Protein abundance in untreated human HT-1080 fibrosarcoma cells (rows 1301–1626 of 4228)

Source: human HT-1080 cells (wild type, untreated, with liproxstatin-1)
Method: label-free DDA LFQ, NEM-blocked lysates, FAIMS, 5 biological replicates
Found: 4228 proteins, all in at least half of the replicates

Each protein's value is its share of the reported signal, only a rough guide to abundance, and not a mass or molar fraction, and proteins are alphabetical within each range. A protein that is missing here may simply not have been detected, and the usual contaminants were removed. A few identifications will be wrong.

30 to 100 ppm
ACAA2 3-ketoacyl-CoA thiolase, mitochondrial
ACADM Medium-chain specific acyl-CoA dehydrogenase, mitochondrial
ACADVL Very long-chain specific acyl-CoA dehydrogenase, mitochondrial
ACOT13 Acyl-coenzyme A thioesterase 13
ACSL4 Long-chain-fatty-acid--CoA ligase 4
AGFG1 Arf-GAP domain and FG repeat-containing protein 1
AGPS Alkyldihydroxyacetonephosphate synthase, peroxisomal
AIFM1 Apoptosis-inducing factor 1, mitochondrial
AIP AH receptor-interacting protein
AKR1A1 Aldo-keto reductase family 1 member A1
ALDH1B1 Aldehyde dehydrogenase X, mitochondrial
AMPD2 AMP deaminase 2
ANKHD1 Ankyrin repeat and KH domain-containing protein 1
ANXA7 Annexin A7
AP1B1 AP-1 complex subunit beta-1
AP1G1 AP-1 complex subunit gamma-1
AP2S1 AP-2 complex subunit sigma
AP3M1 AP-3 complex subunit mu-1
AP3S1 AP-3 complex subunit sigma-1
APEH Acylamino-acid-releasing enzyme
ARFGAP1 ADP-ribosylation factor GTPase-activating protein 1
ARFIP2 Arfaptin-2
ARGLU1 Arginine and glutamate-rich protein 1
ARHGAP17 Rho GTPase-activating protein 17
ARHGAP18 Rho GTPase-activating protein 18
ARHGEF1 Rho guanine nucleotide exchange factor 1
ARHGEF18 Rho guanine nucleotide exchange factor 18
ATAD3A ATPase family AAA domain-containing protein 3A
ATG3 Ubiquitin-like-conjugating enzyme ATG3
ATL3 Atlastin-3
ATP6V1C1 V-type proton ATPase subunit C 1
ATP6V1H V-type proton ATPase subunit H
BABAM1 BRISC and BRCA1-A complex member 1
BAG6 Large proline-rich protein BAG6
BCAP31 B-cell receptor-associated protein 31
BPNT1 3'(2'),5'-bisphosphate nucleotidase 1
BRD4 Bromodomain-containing protein 4
BYSL Bystin
C11orf68 UPF0696 protein C11orf68
C11orf98 Uncharacterized protein C11orf98
C9orf78 Splicing factor C9orf78
CARM1 Histone-arginine methyltransferase CARM1
CBX1 Chromobox protein homolog 1
CCDC50 Coiled-coil domain-containing protein 50
CCDC6 Coiled-coil domain-containing protein 6
CD151 CD151 antigen
CD59 CD59 glycoprotein
CDK11B/CDK11A Cyclin-dependent kinase 11B
CDK9 Cyclin-dependent kinase 9
CEBPZ CCAAT/enhancer-binding protein zeta
CENPF Centromere protein F
CIP2A Protein CIP2A
CISD2 CDGSH iron-sulfur domain-containing protein 2
CKAP5 Cytoskeleton-associated protein 5
CLK1 Dual specificity protein kinase CLK1
CLTB Clathrin light chain B
CNOT9 CCR4-NOT transcription complex subunit 9
COPS2 COP9 signalosome complex subunit 2
COPS4 COP9 signalosome complex subunit 4
CPSF3 Cleavage and polyadenylation specificity factor subunit 3
CRYZ Quinone oxidoreductase
CSK Tyrosine-protein kinase CSK
CSNK2B Casein kinase II subunit beta
CSTF1 Cleavage stimulation factor subunit 1
CT45A2/CT45A9/CT45A8/… Cancer/testis antigen family 45 member A2
CTNNA1 Catenin alpha-1
CTNND1 Catenin delta-1
CTSZ Cathepsin Z
CUL4B Cullin-4B
CUTA Protein CutA
CYP51A1 Lanosterol 14-alpha demethylase
DARS2 Aspartate--tRNA ligase, mitochondrial
DBNL Drebrin-like protein
DCTN1 Dynactin subunit 1
DDX24 ATP-dependent RNA helicase DDX24
DDX27 Probable ATP-dependent RNA helicase DDX27
DDX54 ATP-dependent RNA helicase DDX54
DDX56 Probable ATP-dependent RNA helicase DDX56
DHX30 ATP-dependent RNA helicase DHX30
DHX36 ATP-dependent DNA/RNA helicase DHX36
DNAJC3 DnaJ homolog subfamily C member 3
DNAJC7 DnaJ homolog subfamily C member 7
DNTTIP2 Deoxynucleotidyltransferase terminal-interacting protein 2
DPP9 Dipeptidyl peptidase 9
DYNLT1 Dynein light chain Tctex-type 1
ECH1 Delta(3,5)-Delta(2,4)-dienoyl-CoA isomerase, mitochondrial
EDC4 Enhancer of mRNA-decapping protein 4
EEF1E1 Eukaryotic translation elongation factor 1 epsilon-1
EIF1AD Probable RNA-binding protein EIF1AD
ELAC2 Zinc phosphodiesterase ELAC protein 2
ENG Endoglin
ERLIN1 Erlin-1
EXOSC10 Exosome complex component 10
EXOSC7 Exosome complex component RRP42
FAM98A Protein FAM98A
FAM98B Protein FAM98B
FAR1 Fatty acyl-CoA reductase 1
FAS Tumor necrosis factor receptor superfamily member 6
FDXR NADPH:adrenodoxin oxidoreductase, mitochondrial
FKBP2 Peptidyl-prolyl cis-trans isomerase FKBP2
FLOT1 Flotillin-1
FNBP4 Formin-binding protein 4
GALNT2 Polypeptide N-acetylgalactosaminyltransferase 2
GEMIN5 Gem-associated protein 5
GET3 ATPase GET3
GFM1 Elongation factor G, mitochondrial
GFPT2 Glutamine--fructose-6-phosphate aminotransferase [isomerizing] 2
GHITM Growth hormone-inducible transmembrane protein
GIPC1 PDZ domain-containing protein GIPC1
GMDS GDP-mannose 4,6 dehydratase
GNAS Guanine nucleotide-binding protein G(s) subunit alpha isoforms short
GNL2 Nucleolar GTP-binding protein 2
GNL3 Guanine nucleotide-binding protein-like 3
GNPNAT1 Glucosamine 6-phosphate N-acetyltransferase
GORASP2 Golgi reassembly-stacking protein 2
GPHN Gephyrin
GPN1 GPN-loop GTPase 1
GPS1 COP9 signalosome complex subunit 1
GPX8 Probable glutathione peroxidase 8
GSDME Gasdermin-E
GSS Glutathione synthetase
GYS1 Glycogen [starch] synthase, muscle
HAT1 Histone acetyltransferase type B catalytic subunit
HCFC1 Host cell factor 1
HDGFL2 Hepatoma-derived growth factor-related protein 2
HDHD5 Haloacid dehalogenase-like hydrolase domain-containing 5
HIBADH 3-hydroxyisobutyrate dehydrogenase, mitochondrial
HK2 Hexokinase-2
HLA-A HLA class I histocompatibility antigen, A alpha chain
HLA-C HLA class I histocompatibility antigen, C alpha chain
HMBS Porphobilinogen deaminase
HNRNPH2 Heterogeneous nuclear ribonucleoprotein H2
HP1BP3 Heterochromatin protein 1-binding protein 3
HSPA4L Heat shock 70 kDa protein 4L
IARS2 Isoleucine--tRNA ligase, mitochondrial
IDH3A Isocitrate dehydrogenase [NAD] subunit alpha, mitochondrial
IMPA1 Inositol monophosphatase 1
IPO11 Importin-11
IRF2BP2 Interferon regulatory factor 2-binding protein 2
ITSN2 Intersectin-2
KIF2C Kinesin-like protein KIF2C
LARP4 La-related protein 4
LBR Delta(14)-sterol reductase LBR
LGALS3BP Galectin-3-binding protein
LIMS1 LIM and senescent cell antigen-like-containing domain protein 1
LLPH Protein LLP homolog
LMAN2 Vesicular integral-membrane protein VIP36
LMO7 LIM domain 7
LRPAP1 Alpha-2-macroglobulin receptor-associated protein
LUC7L3 Luc7-like protein 3
LYPLA2 Acyl-protein thioesterase 2
MAGOHB/MAGOH Protein mago nashi homolog 2
MAGT1 Dolichyl-diphosphooligosaccharide--protein glycosyltransferase subunit MAGT1
MAP1B Microtubule-associated protein 1B
MAP1LC3B/MAP1LC3B2/MAP1LC3A Microtubule-associated protein 1 light chain 3 beta
MAP2K3 Dual specificity mitogen-activated protein kinase kinase 3
MAPK1 Mitogen-activated protein kinase 1
MAT2B Methionine adenosyltransferase 2 subunit beta
METAP1 Methionine aminopeptidase 1
MGAT1 Alpha-1,3-mannosyl-glycoprotein 2-beta-N-acetylglucosaminyltransferase
MGST3 Glutathione S-transferase 3, mitochondrial
MLEC Malectin
MMP14 Matrix metalloproteinase-14
MMS19 MMS19 nucleotide excision repair protein homolog
MRPL1 Large ribosomal subunit protein uL1m
MRPL9 Large ribosomal subunit protein bL9m
MRPS31 Small ribosomal subunit protein mS31
MSH6 DNA mismatch repair protein Msh6
MT-CO2 Cytochrome c oxidase subunit 2
MTHFD1L Monofunctional C1-tetrahydrofolate synthase, mitochondrial
MYG1 MYG1 exonuclease
MYO1B Unconventional myosin-Ib
NANS N-acetylneuraminate-9-phosphate synthase
NCAPH Condensin complex subunit 2
NCBP1 Nuclear cap-binding protein subunit 1
NDRG3 Protein NDRG3
NDUFS1 NADH-ubiquinone oxidoreductase 75 kDa subunit, mitochondrial
NGDN Neuroguidin
NKRF NF-kappa-B-repressing factor
NOL10 Nucleolar protein 10
NOMO2/NOMO3 BOS complex subunit NOMO2
NOP14 Nucleolar protein 14
NOP53 Ribosome biogenesis protein NOP53
NOSIP Nitric oxide synthase-interacting protein
NPLOC4 Nuclear protein localization protein 4 homolog
NRAS/HRAS GTPase NRas
NRP1 Neuropilin-1
NSA2 Ribosome biogenesis protein NSA2 homolog
NUP107 Nuclear pore complex protein Nup107
NUP153 Nuclear pore complex protein Nup153
NUP205 Nuclear pore complex protein Nup205
NUP37 Nucleoporin Nup37
NUP85 Nuclear pore complex protein Nup85
OSBP Oxysterol-binding protein 1
PAPSS1 Bifunctional 3'-phosphoadenosine 5'-phosphosulfate synthase 1
PBK Lymphokine-activated killer T-cell-originated protein kinase
PCMT1 Protein-L-isoaspartate(D-aspartate) O-methyltransferase
PCYT1A Choline-phosphate cytidylyltransferase A
PDCD4 Programmed cell death protein 4
PDE12 2',5'-phosphodiesterase 12
PDHB Pyruvate dehydrogenase E1 component subunit beta, mitochondrial
PDIA5 Protein disulfide-isomerase A5
PDLIM5 PDZ and LIM domain protein 5
PDXK Pyridoxal kinase
PELP1 Proline-, glutamic acid- and leucine-rich protein 1
PGM3 Phosphoacetylglucosamine mutase
PICALM Phosphatidylinositol-binding clathrin assembly protein
PIN1 Peptidyl-prolyl cis-trans isomerase NIMA-interacting 1
PITPNA Phosphatidylinositol transfer protein alpha isoform
PML Protein PML
PMPCB Mitochondrial-processing peptidase subunit beta
PNO1 RNA-binding protein PNO1
PNPT1 Polyribonucleotide nucleotidyltransferase 1, mitochondrial
POLDIP2 Polymerase delta-interacting protein 2
POLR2B DNA-directed RNA polymerase II subunit RPB2
POP1 Ribonucleases P/MRP protein subunit POP1
POR NADPH--cytochrome P450 reductase
PPAT Amidophosphoribosyltransferase
PPFIBP1 Liprin-beta-1
PPIL3 Peptidyl-prolyl cis-trans isomerase-like 3
PPP3CA/PPP3CB Protein phosphatase 3 catalytic subunit alpha
PPP5C Serine/threonine-protein phosphatase 5
PRKRA Interferon-inducible double-stranded RNA-dependent protein kinase activator A
PROCR Endothelial protein C receptor
PRPF3 U4/U6 small nuclear ribonucleoprotein Prp3
PRPF4 U4/U6 small nuclear ribonucleoprotein Prp4
PRPF40A Pre-mRNA-processing factor 40 homolog A
PRPSAP1 Phosphoribosyl pyrophosphate synthase-associated protein 1
PRRC1 Protein PRRC1
PRRC2C Protein PRRC2C
PSME2 Proteasome activator complex subunit 2
PSMG3 Proteasome assembly chaperone 3
PTPN11 Tyrosine-protein phosphatase non-receptor type 11
PVR Poliovirus receptor
QDPR Dihydropteridine reductase
QTRT2 Queuine tRNA-ribosyltransferase accessory subunit 2
RAB13 Ras-related protein Rab-13
RAB27A Ras-related protein Rab-27A
RALB Ras-related protein Ral-B
RANBP2 E3 SUMO-protein ligase RanBP2
RAVER1 Ribonucleoprotein PTB-binding 1
RBM28 RNA-binding protein 28
RBX1 E3 ubiquitin-protein ligase RBX1
RCN2 Reticulocalbin-2
RDH11 Retinol dehydrogenase 11
RFC4 Replication factor C subunit 4
RING1 E3 ubiquitin-protein ligase RING1
RLIG1 RNA ligase 1
RNPEP Aminopeptidase B
ROCK2 Rho-associated protein kinase 2
RRP8 Ribosomal RNA-processing protein 8
RRP9 U3 small nucleolar RNA-interacting protein 2
RSL24D1 Probable ribosome biogenesis protein RLP24
RSU1 Ras suppressor protein 1
SACM1L Phosphatidylinositol-3-phosphatase SAC1
SARS1 Serine--tRNA ligase, cytoplasmic
SARS2 Serine--tRNA ligase, mitochondrial
SCP2 Sterol carrier protein 2
SDCBP Syntenin-1
SEC11A Signal peptidase complex catalytic subunit SEC11A
SEC23B Protein transport protein Sec23B
SEPHS1 Selenide, water dikinase 1
SEPTIN8 Septin-8
SFXN3 Sideroflexin-3
SH3BP1 SH3 domain-binding protein 1
SLC16A3 Monocarboxylate transporter 4
SLC25A1 Tricarboxylate transport protein, mitochondrial
SLC25A11 Mitochondrial 2-oxoglutarate/malate carrier protein
SLC25A13 Electrogenic aspartate/glutamate antiporter SLC25A13, mitochondrial
SLC25A24 Mitochondrial adenyl nucleotide antiporter SLC25A24
SLC39A7 Zinc transporter SLC39A7
SLC4A1AP Kanadaptin
SMAP Small acidic protein
SMARCA4 SWI/SNF-related matrix-associated actin-dependent regulator of chromatin subfamily A member 4
SMARCA5 SWI/SNF-related matrix-associated actin-dependent regulator of chromatin subfamily A member 5
SNX5 Sorting nexin-5
SOD2 Superoxide dismutase [Mn], mitochondrial
SON Protein SON
SP100 Nuclear autoantigen Sp-100
SPAG9 C-Jun-amino-terminal kinase-interacting protein 4
SPARC SPARC
SPATS2 Spermatogenesis-associated serine-rich protein 2
SPATS2L SPATS2-like protein
SPCS2 Signal peptidase complex subunit 2
SPR Sepiapterin reductase
SPTLC1 Serine palmitoyltransferase 1
SRPK1 SRSF protein kinase 1
SRSF5 Serine/arginine-rich splicing factor 5
STAT1 Signal transducer and activator of transcription 1-alpha/beta
STAT3 Signal transducer and activator of transcription 3
STT3B Dolichyl-diphosphooligosaccharide--protein glycosyltransferase subunit STT3B
SYNE2 Nesprin-2
TAX1BP3 Tax1-binding protein 3
TBCA Tubulin-specific chaperone A
TCERG1 Transcription elongation regulator 1
THOC2 THO complex subunit 2
THOP1 Thimet oligopeptidase
TM9SF4 Transmembrane 9 superfamily member 4
TMOD3 Tropomodulin-3
TOR1AIP1 Torsin-1A-interacting protein 1
TPP1 Tripeptidyl-peptidase 1
TPP2 Tripeptidyl-peptidase 2
TRIP6 Thyroid receptor-interacting protein 6
TSFM Elongation factor Ts, mitochondrial
TSN Translin
TSNAX Translin-associated protein X
TSR1 Pre-rRNA-processing protein TSR1 homolog
UBA3 NEDD8-activating enzyme E1 catalytic subunit
UBA5 Ubiquitin-like modifier-activating enzyme 5
UBA6 Ubiquitin-like modifier-activating enzyme 6
UBE2V2/UBE2V1 Ubiquitin-conjugating enzyme E2 variant 2
UBE2Z Ubiquitin-conjugating enzyme E2 Z
UCHL5 Ubiquitin carboxyl-terminal hydrolase isozyme L5
UNK RING finger protein unkempt homolog
UROD Uroporphyrinogen decarboxylase
UTP15 U3 small nucleolar RNA-associated protein 15 homolog
UTP6 U3 small nucleolar RNA-associated protein 6 homolog
VAT1 Synaptic vesicle membrane protein VAT-1 homolog
WASF2 Actin-binding protein WASF2
WDR5 WD repeat-containing protein 5
YIF1A Protein YIF1A
ZC3HAV1 Zinc finger CCCH-type antiviral protein 1
ZFR Zinc finger RNA-binding protein
ZMPSTE24 CAAX prenyl protease 1 homolog
ZNF326 DBIRD complex subunit ZNF326
ZPR1 Zinc finger protein ZPR1